**Acetylcholine receptor subunit alpha (Chrna1), Mus musculus**

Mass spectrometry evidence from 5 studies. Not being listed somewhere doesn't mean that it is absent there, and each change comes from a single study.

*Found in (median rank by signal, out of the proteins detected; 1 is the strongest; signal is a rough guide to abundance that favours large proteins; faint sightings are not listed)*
- C2C12 myotubes | rank 1300 of 5300 (2 studies, 1200 to 1500)
- muscle stem cells | rank 2000 of 6900 (1 study)
- primary myoblasts | rank 2400 of 5000 (2 studies, 1700 to 3200)

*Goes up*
- primary myoblasts isolated from mouse gastrocnemius muscle and expanded in culture; ERK inhibitor (24 h) vs DMSO: 1.8-fold (n=3)